Title: Sus scrofa NP_001157984.1 (phosphate carrier protein, mitochondrial)

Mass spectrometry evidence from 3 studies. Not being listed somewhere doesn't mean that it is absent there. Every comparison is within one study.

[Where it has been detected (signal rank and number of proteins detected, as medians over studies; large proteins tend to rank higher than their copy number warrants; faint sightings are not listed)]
heart — no. 60 of 1300 (2 studies, 45 to 74)
muscle satellite cells — no. 180 of 2700 (1 study)
skeletal muscle (thigh) — no. 160 of 1700 (1 study)
skeletal muscle (upper arm) — no. 160 of 1600 (1 study)
skeletal muscle — no. 240 of 1800 (2 studies, 160 to 330)
biceps femoris muscle — no. 210 of 910 (1 study)
triceps brachii muscle — no. 230 of 950 (1 study)

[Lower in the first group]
DMD exon 52 deletion vs wild type, younger than 1 week [skeletal muscle of domestic pigs]: 2.9× (n=4)